## Rattus norvegicus Tex14 (Inactive serine/threonine-protein kinase TEX14)

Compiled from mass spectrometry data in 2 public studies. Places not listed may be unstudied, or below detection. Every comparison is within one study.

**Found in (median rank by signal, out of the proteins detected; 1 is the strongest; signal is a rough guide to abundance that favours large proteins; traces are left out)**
• spermatocytes | rank 1500 of 4300 (1 study)
• spermatids | rank 2100 of 4200 (1 study)

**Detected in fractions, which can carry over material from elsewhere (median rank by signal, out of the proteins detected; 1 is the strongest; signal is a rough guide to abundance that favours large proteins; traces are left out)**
• spermatids, manchette | rank 200 of 1700 (1 study)